**Cuticle collagen dpy-5 (dpy-5), Caenorhabditis elegans [P91285]**

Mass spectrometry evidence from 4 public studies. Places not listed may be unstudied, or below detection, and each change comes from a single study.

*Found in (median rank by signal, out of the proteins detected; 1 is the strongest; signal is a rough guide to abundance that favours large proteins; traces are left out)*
- larva — rank 980 of 3300 (1 study)
- L4 larva — rank 1600 of 6000 (1 study)
- young adult — rank 2300 of 4900 (1 study)

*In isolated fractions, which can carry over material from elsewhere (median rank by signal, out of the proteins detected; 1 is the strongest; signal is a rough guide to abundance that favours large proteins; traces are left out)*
- L4 larva, mitochondria — rank 580 of 5900 (1 study)

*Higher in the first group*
- L3 larvae (exiting dauer) vs dauer larvae [whole daf-2(e1370) mutant Caenorhabditis elegans larvae]: quantified only in L3 larva (n=3)

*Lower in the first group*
- ufd-3 mutant vs wild type [whole Caenorhabditis elegans worms]: 1.6× (n=3)